**ompT Protease 7, Escherichia coli**

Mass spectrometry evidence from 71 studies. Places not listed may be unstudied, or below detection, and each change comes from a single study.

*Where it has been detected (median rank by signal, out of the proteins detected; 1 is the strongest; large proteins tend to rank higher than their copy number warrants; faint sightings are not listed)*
- cultured cells	no. 300 of 1700 (56 studies, middle half 120 to 490)
- cultured cells (Escherichia coli with Eggerthella lenta)	no. 270 of 1300 (1 study)
- cultured cells (Escherichia coli with Escherichia phage hildybeyeler)	no. 540 of 2400 (1 study)
- cultured cells (Escherichia coli with Escherichia virus T7)	no. 740 of 2700 (1 study)
- adhered cells	no. 580 of 1000 (1 study)
- biofilm	no. 1200 of 2100 (2 studies, 920 to 1500)
- SNU-C5 cells (Homo sapiens with Escherichia coli)	no. 6000 of 9100 (1 study)

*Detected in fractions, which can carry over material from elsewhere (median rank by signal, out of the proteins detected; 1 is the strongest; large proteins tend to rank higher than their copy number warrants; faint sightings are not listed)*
- cultured cells, membrane vesicles, gradient fraction 7	no. 6 of 2000 (1 study)
- cultured cells, membrane vesicles, gradient fraction 8	no. 6 of 2000 (1 study)
- cultured cells, membrane vesicles	no. 6 of 1500 (1 study)
- cultured cells, membrane vesicles, gradient fraction 6	no. 7 of 2000 (1 study)
- cultured cells, membrane vesicles, gradient fraction 10	no. 6 of 1100 (1 study)
- cultured cells, membrane vesicles, gradient fraction 11	no. 8 of 1900 (1 study)
- cultured cells, extracellular vesicles	no. 8 of 660 (2 studies, 7 to 10)
- cultured cells, membranes	no. 28 of 1600 (2 studies, 11 to 44)
- cultured cells, membrane vesicles, gradient fraction 5	no. 31 of 2000 (1 study)
- cultured cells, insoluble fraction	no. 38 of 2000 (2 studies, 6 to 71)
- cultured cells, protein aggregates	no. 59 of 2400 (1 study)
- cultured cells, membrane vesicles, gradient fraction 4	no. 77 of 2000 (1 study)
- cultured cells, Tris/SDS-soluble fraction	no. 78 of 650 (1 study)
- cultured cells, outer membrane vesicles	no. 48 of 210 (1 study)
- cultured cells, inclusion bodies	no. 150 of 1100 (1 study)
- culture medium (Escherichia phage lambda with Escherichia coli)	no. 240 of 1500 (1 study)
- cultured cells, OOPS interphase	no. 260 of 1100 (1 study)

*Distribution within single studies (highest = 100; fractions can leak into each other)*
- fractions of cultured cells: membrane vesicles 100, membrane vesicles, gradient fraction 10 100, membrane vesicles, gradient fraction 8 88, membrane vesicles, gradient fraction 11 66, down to membrane vesicles, gradient fraction 2 9
- fractions of cultured cells: Tris/SDS-soluble fraction 100, Tris/Triton X-100-soluble fraction 15

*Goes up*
- L31 deletion vs wild type [Escherichia coli K-12 MG1655 cells]: 2.1× (n=3)
- pta mutant vs wild type [Escherichia coli cells]: 1.7× (n=3)
- dnaKJ deletion vs wild type [Escherichia coli MG1655 cells grown in LB]: 1.8× (n=2)
- dnaKJ and lon deletion vs wild type [Escherichia coli MG1655 cells grown in LB]: 1.8× (n=2)
- valine added vs no addition, editing-deficient IleRS with clpB deletion [Escherichia coli K-12 cells]: 1.5× (n=4)
- periplasmic hGH production (DsbA signal peptide) vs empty vector [Escherichia coli W3110 Δrha cells carrying a rhamnose-inducible expression vector, grown in LB]: 2.8× (n=3)
- periplasmic hGH production (OmpA signal peptide) vs empty vector [Escherichia coli W3110 Δrha cells carrying a rhamnose-inducible expression vector, grown in LB]: 1.8× (n=3)
- 90 min outgrowth vs stationary phase (0 min) [Escherichia coli K-12 cells growing in LB]: 1.7× (n=2)
- miaA deletion vs wild type [extraintestinal pathogenic Escherichia coli strain UTI89 grown in LB to mid-log phase]: 2.1× (n=3)
- RNase digestion vs no RNase [OOPS interphase (protein-RNA adducts) from UV-cross-linked Escherichia coli cells]: 2.2× (n=4)
- 5x rnpA49 amplification vs rnpA49 parent, both at 30 C [Escherichia coli K-12 MG1655 cultures]: 1.6× (n=2)
- 5x rnpA49 amplification vs rnpA49 parent, both at 40 C [Escherichia coli K-12 MG1655 cultures]: 2.4× (n=2)
- tusA deletion vs wild type [Escherichia coli BW25113 cells grown anaerobically in LB with nitrate]: 1.5× (n=3)
- 0.95 mM glyphosate from start (chronic) vs vehicle control [Escherichia coli K-12 MG1655 cultures in minimal medium]: 1.6× (n=3)
- evolved K4Me1 vs K4e parental strain, during mevalonate production [engineered formatotrophic Escherichia coli K4 strains carrying the mevalonate pathway plasmid]: 1.6× (n=4)
- EPEC-1 TirAA infection (2 h) vs uninfected [human SNU-C5 colorectal cancer cells]: 60× (n=2)

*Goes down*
- combined ettA, uup, yheS and ybiT deletion vs wild type [Escherichia coli BW25113 total proteome]: 2.1× (n=2)
- relA spoT double mutant vs wild type [Escherichia coli MG1655 cultures grown to mid-log phase]: 2.1× (n=3)
- early stationary phase vs exponential phase [OOPS interphase (protein-RNA adducts) from UV-cross-linked Escherichia coli K-12 DH5α cells grown in M9LB medium]: 1.9× (n=3)
- nitroxoline-resistant mutant M1 vs wild type [Escherichia coli ATCC 25922 grown to early stationary phase in Mueller-Hinton broth]: 5.2× (n=4)
- nitroxoline-resistant mutant M7 vs wild type [Escherichia coli ATCC 25922 grown to early stationary phase in Mueller-Hinton broth]: 2.7× (n=4)
- nitroxoline-resistant mutant M10 vs wild type [Escherichia coli ATCC 25922 grown to early stationary phase in Mueller-Hinton broth]: 5.2× (n=4)
- 2,2'-dipyridyl (iron chelation) vs no chelator, in tusA deletion [Escherichia coli BW25113 cells grown anaerobically in LB with nitrate]: 2.1× (n=3)
- glucose plus casamino acids vs glucose only, wild type [Escherichia coli BW25113 cells grown in M9 minimal medium]: 1.5× (n=3)
- glucose plus casamino acids vs glucose only, strain LY177 [Escherichia coli cells grown in M9 minimal medium]: 2× (n=3)
- tolC ybjP double deletion vs wild type, exponential phase [Escherichia coli BW25113 cells grown in Mueller Hinton broth, exponential phase]: 2.9× (n=3)
- tolC ybjP double deletion vs wild type, stationary phase [Escherichia coli BW25113 cells grown in Mueller Hinton broth, stationary phase]: 2.5× (n=3)
- Resc4 expression vs natural metC expression [soluble fraction of E. coli delta metC cells grown in minimal medium to stationary phase]: 2.2× (n=3)
- tsp deletion vs wild type [Escherichia coli K-12 MG1655 cells in late stationary phase LB culture]: 1.5× (n=3)

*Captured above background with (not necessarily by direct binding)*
- HRP-coated E. coli phagosome labeling vs unlabeled E. coli control [phagosome lumen proximity-labeling pull-downs from immortalized mouse bone marrow-derived macrophages]: quantified only in HRP E. coli (n=3)

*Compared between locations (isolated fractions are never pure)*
- Tris/Triton X-100-soluble fraction vs Tris-soluble fraction [Escherichia coli K-12 MG1655 cells grown in LB to early stationary phase]: quantified only in Triton-soluble (n=3)
- Tris/SDS-soluble fraction vs Tris-soluble fraction [Escherichia coli K-12 MG1655 cells grown in LB to early stationary phase]: quantified only in SDS-soluble (n=3)
- outer membrane vesicles vs parent whole bacteria [Escherichia coli cultured cells]: 330× higher (n=3)